## Danio rerio Tax1-binding protein 3 (tax1bp3)

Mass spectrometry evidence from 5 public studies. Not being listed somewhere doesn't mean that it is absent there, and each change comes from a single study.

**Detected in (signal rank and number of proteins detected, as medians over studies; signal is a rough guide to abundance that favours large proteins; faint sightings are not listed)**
PAC2 cells	#1100 of 6400 (1 study)
endothelial cells	#660 of 2000 (1 study)
embryo	#1500 of 3800 (1 study)
ventricle	#2100 of 5000 (1 study)
atrium	#2200 of 5300 (1 study)
larval trunk	#2400 of 5700 (1 study)